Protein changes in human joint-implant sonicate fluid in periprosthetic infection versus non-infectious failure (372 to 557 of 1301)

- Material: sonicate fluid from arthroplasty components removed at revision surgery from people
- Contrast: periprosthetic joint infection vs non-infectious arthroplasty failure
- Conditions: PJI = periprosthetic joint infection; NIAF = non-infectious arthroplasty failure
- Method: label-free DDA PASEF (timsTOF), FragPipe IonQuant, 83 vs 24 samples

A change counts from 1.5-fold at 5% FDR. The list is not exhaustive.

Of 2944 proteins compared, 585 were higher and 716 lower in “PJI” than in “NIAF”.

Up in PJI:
Bridging integrator 2 (BIN2): 3.1×, 79/81 agree, q=1e-09; Unconventional myosin-XVIIIa (MYO18A): 3.1×, 72/79 agree, q=4e-07; Ras-related protein Rab-8B (RAB8B): 3.1×, 82/82 agree, q=2e-12; Syntaxin-binding protein 2 (STXBP2): 3.1×, 77/82 agree, q=4e-11; Signal transducer and activator of transcription 3 (STAT3): 3.1×, 76/82 agree, q=1e-08; Rho-associated protein kinase 1 (ROCK1): 3.1×, 62/66 agree, q=2e-05; Platelet factor 4 (PF4): 3.1×, 67/73 agree, q=6e-05; Lymphocyte cytosolic protein 2 (LCP2): 3.1×, 67/76 agree, q=7e-06; Intercellular adhesion molecule 3 (ICAM3): 3×, 72/76 agree, q=0.001.
Arf-GAP with coiled-coil, ANK repeat and PH domain-containing protein 1 (ACAP1): 3×, 80/82 agree, q=2e-10; Tyrosine-protein phosphatase non-receptor type 6 (PTPN6): 3×, 78/83 agree, q=4e-10; Cytochrome b-245 light chain (CYBA): 3×, 81/83 agree, q=5e-13; Haptoglobin (HP): 3×, 81/83 agree, q=3e-10; Flotillin-2 (FLOT2): 3×, 73/83 agree, q=4e-05; Phospholipid scramblase 1 (PLSCR1): 3×, 80/81 agree, q=8e-11; Lysozyme C (LYZ): 3×, 80/83 agree, q=3e-10; Rho GDP-dissociation inhibitor 2 (ARHGDIB): 3×, 83/83 agree, q=1e-16; TIP41-like protein (TIPRL): 3×, 57/62 agree, q=2e-05.
Sulfotransferase 1A1 (SULT1A1): 3×, 69/81 agree, q=4e-05; GEM-interacting protein (GMIP): 3×, 71/76 agree, q=3e-07; mRNA turnover protein 4 homolog (MRTO4): 3×, 61/74 agree, q=0.0007; Leucine-rich repeat and calponin homology domain-containing protein 4 (LRCH4): 2.9×, 48/51 agree, q=0.001; Cytohesin-1 (CYTH1): 2.9×, 48/49 agree, q=0.0006; ATP-dependent RNA helicase DDX39A (DDX39A): 2.9×, 43/47 agree, q=0.0004; Histone H2B type 1-A (H2BC1): 2.9×, 81/83 agree, q=9e-11; Dual specificity mitogen-activated protein kinase kinase 2 (MAP2K2): 2.9×, 69/76 agree, q=2e-06; Glycogen synthase kinase-3 alpha (GSK3A): 2.9×, 42/43 agree, q=0.02.
Non-secretory ribonuclease (RNASE2): 2.9×, 71/83 agree, q=0.0002; WD repeat and FYVE domain-containing protein 1 (WDFY1): 2.9×, 56/59 agree, q=2e-05; Serine/threonine-protein kinase 38 (STK38): 2.9×, 38/44 agree, q=0.03; Rho-related GTP-binding protein RhoG (RHOG): 2.9×, 81/83 agree, q=7e-13; Serine/threonine-protein phosphatase 2A 55 kDa regulatory subunit B alpha isoform (PPP2R2A): 2.9×, 71/77 agree, q=1e-08; Serine/threonine-protein kinase TBK1 (TBK1): 2.9×, 50/54 agree, q=0.0003; ADP-ribosylation factor 5 (ARF5): 2.9×, 64/72 agree, q=2e-06; Dedicator of cytokinesis protein 11 (DOCK11): 2.9×, 63/69 agree, q=2e-05; DnaJ homolog subfamily C member 13 (DNAJC13): 2.8×, 73/81 agree, q=2e-05.
Tubulin beta-1 chain (TUBB1): 2.8×, 55/65 agree, q=0.0003; Leukocyte surface antigen CD47 (CD47): 2.8×, 79/83 agree, q=4e-10; Tumor necrosis factor alpha-induced protein 8 (TNFAIP8): 2.8×, 75/82 agree, q=4e-09; Titin (TTN): 2.8×, 71/76 agree, q=0.0004; MOB-like protein phocein (MOB4): 2.8×, 46/48 agree, q=0.02; Sister chromatid cohesion protein PDS5 homolog B (PDS5B): 2.8×, 74/78 agree, q=5e-07; Transportin-3 (TNPO3): 2.8×, 60/69 agree, q=6e-05; Receptor-type tyrosine-protein phosphatase epsilon (PTPRE): 2.7×, 58/70 agree, q=0.0002; 26S proteasome non-ATPase regulatory subunit 10 (PSMD10): 2.7×, 77/81 agree, q=1e-09.
Protein pelota homolog (PELO): 2.7×, 40/45 agree, q=0.0004; Putative histone H2B type 2-C (H2BC20P): 2.7×, 80/83 agree, q=2e-09; Tyrosine-protein phosphatase non-receptor type 12 (PTPN12): 2.7×, 73/76 agree, q=3e-07; Calponin-2 (CNN2): 2.7×, 82/83 agree, q=2e-16; U6 snRNA-associated Sm-like protein LSm8 (LSM8): 2.7×, 51/57 agree, q=0.0009; Dynein light chain Tctex-type 1 (DYNLT1): 2.7×, 71/72 agree, q=2e-08; Coronin-7 (CORO7): 2.7×, 75/83 agree, q=4e-07; Mast cell-expressed membrane protein 1 (MCEMP1): 2.7×, 67/74 agree, q=0.04; CLIP-associating protein 2 (CLASP2): 2.7×, 24/27 agree, q=0.02.
CUGBP Elav-like family member 2 (CELF2): 2.7×, 63/72 agree, q=0.0003; Serine/threonine-protein kinase Nek9 (NEK9): 2.7×, 56/59 agree, q=0.006; Retinoblastoma-binding protein 5 (RBBP5): 2.6×, 31/43 agree, q=0.05; Mannose-1-phosphate guanylyltransferase regulatory subunit alpha (GMPPA): 2.6×, 63/74 agree, q=4e-05; Protein 4.1 (EPB41): 2.6×, 71/83 agree, q=0.0002; Voltage-dependent T-type calcium channel subunit alpha-1G (CACNA1G): 2.6×, 62/67 agree, q=0.04; SAM and SH3 domain-containing protein 3 (SASH3): 2.6×, 30/36 agree, q=0.002; E3 ubiquitin-protein ligase UBR4 (UBR4): 2.6×, 60/77 agree, q=0.0003; Serine/threonine-protein kinase 26 (STK26): 2.6×, 70/81 agree, q=7e-07.
Septin-6 (SEPTIN6): 2.6×, 74/80 agree, q=3e-07; POTE ankyrin domain family member I (POTEI): 2.6×, 58/62 agree, q=6e-06; Exportin-7 (XPO7): 2.6×, 68/80 agree, q=0.001; Nuclear factor NF-kappa-B p105 subunit (NFKB1): 2.6×, 68/72 agree, q=5e-08; GDP-L-fucose synthase (GFUS): 2.6×, 67/80 agree, q=0.0003; Cell cycle control protein 50A (TMEM30A): 2.6×, 72/79 agree, q=2e-06; Alpha-1-antichymotrypsin (SERPINA3): 2.6×, 79/83 agree, q=1e-08; Profilin-1 (PFN1): 2.6×, 81/83 agree, q=2e-13; Bisphosphoglycerate mutase (BPGM): 2.6×, 68/83 agree, q=0.0007.
Ribosomal protein S6 kinase alpha-3 (RPS6KA3): 2.6×, 73/81 agree, q=8e-08; Vasodilator-stimulated phosphoprotein (VASP): 2.6×, 81/83 agree, q=1e-11; Pentraxin-related protein PTX3 (PTX3): 2.6×, 63/76 agree, q=0.004; Neprilysin (MME): 2.6×, 48/52 agree, q=0.0007; Ras-related protein Rab-32 (RAB32): 2.6×, 60/75 agree, q=0.0006; Tyrosine-protein kinase CSK (CSK): 2.6×, 73/81 agree, q=7e-07; Serine/threonine-protein kinase Nek7 (NEK7): 2.5×, 60/61 agree, q=6e-06; Apoptosis-associated speck-like protein containing a CARD (PYCARD): 2.5×, 63/76 agree, q=4e-05; Splicing factor U2AF 35 kDa subunit (U2AF1): 2.5×, 53/62 agree, q=0.0004.
Rho GTPase-activating protein 27 (ARHGAP27): 2.5×, 46/46 agree, q=0.004; Acidic leucine-rich nuclear phosphoprotein 32 family member E (ANP32E): 2.5×, 74/82 agree, q=6e-07; DnaJ homolog subfamily C member 5 (DNAJC5): 2.5×, 62/71 agree, q=0.002; GDP-mannose 4,6 dehydratase (GMDS): 2.5×, 46/54 agree, q=0.002; BRO1 domain-containing protein BROX (BROX): 2.5×, 78/81 agree, q=3e-09; Beta-Ala-His dipeptidase (CNDP1): 2.5×, 36/46 agree, q=0.05; Adipose-secreted signaling protein (ADISSP): 2.5×, 53/62 agree, q=0.01; Lys-63-specific deubiquitinase BRCC36 (BRCC3): 2.5×, 48/49 agree, q=0.001; IST1 homolog (IST1): 2.5×, 69/74 agree, q=3e-07.
Ubiquitin-like modifier-activating enzyme 7 (UBA7): 2.5×, 52/56 agree, q=0.0001; ADP-ribosylation factor-like protein 8A (ARL8A): 2.5×, 59/67 agree, q=6e-05; Thymidylate kinase (DTYMK): 2.5×, 58/68 agree, q=0.008.

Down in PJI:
NADP-dependent malic enzyme (ME1): 2.8×, 18/20 agree, q=0.0001; Succinate--CoA ligase [GDP-forming] subunit beta, mitochondrial (SUCLG2): 2.8×, 54/62 agree, q=6e-06; F-BAR domain only protein 2 (FCHO2): 2.8×, 7/7 agree, q=0.008; Glutaminase kidney isoform, mitochondrial (GLS): 2.8×, 28/28 agree, q=1e-08; Cell surface glycoprotein MUC18 (MCAM): 2.8×, 34/39 agree, q=0.001; Matrix-remodeling-associated protein 5 (MXRA5): 2.7×, 69/80 agree, q=0.0005; Serine hydroxymethyltransferase, mitochondrial (SHMT2): 2.7×, 42/45 agree, q=3e-06; Amino acid transporter heavy chain SLC3A2 (SLC3A2): 2.7×, 71/74 agree, q=5e-07; Plasma serine protease inhibitor (SERPINA5): 2.7×, 67/76 agree, q=4e-05; Peroxiredoxin-4 (PRDX4): 2.7×, 65/74 agree, q=2e-06; Major vault protein (MVP): 2.7×, 77/83 agree, q=5e-09; Sorting nexin-5 (SNX5): 2.7×, 75/76 agree, q=3e-10; Sepiapterin reductase (SPR): 2.7×, 17/19 agree, q=0.0002; CD166 antigen (ALCAM): 2.7×, 29/29 agree, q=1e-07; Delta(3,5)-Delta(2,4)-dienoyl-CoA isomerase, mitochondrial (ECH1): 2.7×, 69/74 agree, q=5e-08; Y-box-binding protein 1 (YBX1): 2.7×, 74/78 agree, q=6e-08; Prosaposin (PSAP): 2.7×, 68/71 agree, q=2e-07.
Nucleobindin-2 (NUCB2): 2.7×, 46/52 agree, q=5e-06; BOS complex subunit NOMO1 (NOMO1): 2.7×, 51/62 agree, q=0.0001; Mitochondrial carrier homolog 2 (MTCH2): 2.7×, 60/65 agree, q=3e-06; Extracellular matrix protein 2 (ECM2): 2.6×, 33/38 agree, q=0.001; Large ribosomal subunit protein P2 (RPLP2): 2.6×, 67/73 agree, q=2e-05; Prolyl 4-hydroxylase subunit alpha-2 (P4HA2): 2.6×, 29/33 agree, q=0.0003; Splicing factor 3B subunit 2 (SF3B2): 2.6×, 36/43 agree, q=0.0001; Protein LYRIC (MTDH): 2.6×, 63/64 agree, q=2e-08; Eukaryotic translation initiation factor 4 gamma 1 (EIF4G1): 2.6×, 78/80 agree, q=3e-08; Nidogen-2 (NID2): 2.6×, 44/50 agree, q=0.001; Mitochondrial proton/calcium exchanger protein (LETM1): 2.6×, 36/41 agree, q=0.0004; Nuclear mitotic apparatus protein 1 (NUMA1): 2.6×, 61/73 agree, q=0.0007; Regulator of microtubule dynamics protein 3 (RMDN3): 2.6×, 18/22 agree, q=0.009; Aldo-keto reductase family 1 member C2 (AKR1C2): 2.6×, 26/30 agree, q=0.003; Medium-chain specific acyl-CoA dehydrogenase, mitochondrial (ACADM): 2.6×, 59/61 agree, q=8e-08; HLA class II histocompatibility antigen, DP alpha 1 chain (HLA-DPA1): 2.6×, 41/44 agree, q=1e-06; Nck-associated protein 1 (NCKAP1): 2.6×, 6/6 agree, q=0.01.
ATP synthase F(1) complex subunit alpha, mitochondrial (ATP5F1A): 2.6×, 80/83 agree, q=1e-12; Sorting and assembly machinery component 50 homolog (SAMM50): 2.6×, 43/48 agree, q=4e-05; Transgelin-2 (TAGLN2): 2.6×, 78/83 agree, q=5e-08; BOS complex subunit NCLN (NCLN): 2.6×, 62/65 agree, q=2e-06; Collagen alpha-1(IV) chain (COL4A1): 2.6×, 49/55 agree, q=0.0008; Nesprin-3 (SYNE3): 2.6×, 14/15 agree, q=0.01; Ganglioside GM2 activator (GM2A): 2.6×, 71/77 agree, q=8e-08; Fibrillin-1 (FBN1): 2.6×, 56/76 agree, q=0.004; Cysteine-rich protein 2 (CRIP2): 2.5×, 22/25 agree, q=0.001; ATP synthase F(1) complex subunit delta, mitochondrial (ATP5F1D): 2.5×, 64/70 agree, q=7e-08; Caveolin-1 (CAV1): 2.5×, 32/37 agree, q=0.0003; NADH dehydrogenase [ubiquinone] iron-sulfur protein 3, mitochondrial (NDUFS3): 2.5×, 68/72 agree, q=2e-06; Annexin A5 (ANXA5): 2.5×, 82/83 agree, q=1e-13; Large ribosomal subunit protein uL15 (RPL27A): 2.5×, 61/66 agree, q=6e-07; Tripeptidyl-peptidase 1 (TPP1): 2.5×, 83/83 agree, q=3e-12; Scavenger receptor cysteine-rich type 1 protein M130 (CD163): 2.5×, 63/72 agree, q=2e-05; ATP synthase peripheral stalk subunit b, mitochondrial (ATP5PB): 2.5×, 79/81 agree, q=2e-09.
Osteomodulin (OMD): 2.5×, 32/39 agree, q=0.003; Stress-70 protein, mitochondrial (HSPA9): 2.5×, 75/83 agree, q=3e-05; Ferritin light chain (FTL): 2.5×, 74/83 agree, q=4e-06; Protein transport protein Sec61 subunit alpha isoform 1 (SEC61A1): 2.5×, 68/70 agree, q=2e-07; Large ribosomal subunit protein uL23 (RPL23A): 2.5×, 71/79 agree, q=1e-06; Polypeptide N-acetylgalactosaminyltransferase 2 (GALNT2): 2.5×, 35/36 agree, q=0.0001; LRP chaperone MESD (MESD): 2.5×, 38/42 agree, q=0.0001; Non-selective voltage-gated ion channel VDAC1 (VDAC1): 2.5×, 82/83 agree, q=2e-12; HLA class II histocompatibility antigen gamma chain (CD74): 2.5×, 40/47 agree, q=8e-05; NADH dehydrogenase [ubiquinone] flavoprotein 2, mitochondrial (NDUFV2): 2.5×, 21/21 agree, q=1e-05; Galectin-9 (LGALS9): 2.5×, 42/49 agree, q=0.0001; NADH-ubiquinone oxidoreductase 75 kDa subunit, mitochondrial (NDUFS1): 2.5×, 57/61 agree, q=2e-05; Dipeptidyl peptidase 4 (DPP4): 2.5×, 36/41 agree, q=2e-05; Matrix Gla protein (MGP): 2.5×, 44/55 agree, q=0.0003; Pyruvate dehydrogenase E1 component subunit alpha, somatic form, mitochondrial (PDHA1): 2.5×, 55/57 agree, q=2e-06; NAD-dependent malic enzyme, mitochondrial (ME2): 2.5×, 81/81 agree, q=8e-08; Cystatin-C (CST3): 2.5×, 64/73 agree, q=2e-05.
Cytochrome c oxidase subunit 5A, mitochondrial (COX5A): 2.5×, 27/31 agree, q=0.001; Galectin-3 (LGALS3): 2.4×, 79/83 agree, q=6e-09; Protein NipSnap homolog 2 (NIPSNAP2): 2.4×, 47/50 agree, q=7e-06; Legumain (LGMN): 2.4×, 72/76 agree, q=7e-08; Inactive C-alpha-formylglycine-generating enzyme 2 (SUMF2): 2.4×, 29/32 agree, q=2e-05; PDZ and LIM domain protein 1 (PDLIM1): 2.4×, 27/31 agree, q=0.02; Cathepsin S (CTSS): 2.4×, 61/68 agree, q=1e-05; Fibulin-2 (FBLN2): 2.4×, 69/79 agree, q=3e-05; Macrophage mannose receptor 1 (MRC1): 2.4×, 33/43 agree, q=0.004; NADH dehydrogenase [ubiquinone] 1 alpha subcomplex subunit 6 (NDUFA6): 2.4×, 36/41 agree, q=2e-05; Electrogenic aspartate/glutamate antiporter SLC25A12, mitochondrial (SLC25A12): 2.4×, 11/13 agree, q=0.008; UDP-N-acetylhexosamine pyrophosphorylase-like protein 1 (UAP1L1): 2.4×, 43/45 agree, q=2e-07; Creatine kinase B-type (CKB): 2.4×, 46/58 agree, q=0.0007; Presequence protease, mitochondrial (PITRM1): 2.4×, 16/18 agree, q=0.002; Cytochrome b-c1 complex subunit 2, mitochondrial (UQCRC2): 2.4×, 76/83 agree, q=2e-07; Phosphatidylinositol 4-kinase type 2-alpha (PI4K2A): 2.4×, 18/19 agree, q=0.0004; Galactose mutarotase (GALM): 2.4×, 40/46 agree, q=4e-05.
Fibulin-1 (FBLN1): 2.4×, 75/83 agree, q=5e-06; Catechol O-methyltransferase (COMT): 2.4×, 68/77 agree, q=2e-06; Lamina-associated polypeptide 2, isoforms beta/gamma (TMPO): 2.4×, 58/64 agree, q=9e-05; Mitochondrial import inner membrane translocase subunit TIM44 (TIMM44): 2.4×, 17/19 agree, q=0.007; Liver carboxylesterase 1 (CES1): 2.4×, 55/71 agree, q=0.0002; Small ribosomal subunit protein eS10 (RPS10): 2.4×, 77/81 agree, q=1e-07; EH domain-containing protein 4 (EHD4): 2.4×, 73/75 agree, q=1e-06; Macrophage receptor MARCO (MARCO): 2.4×, 58/67 agree, q=0.0004.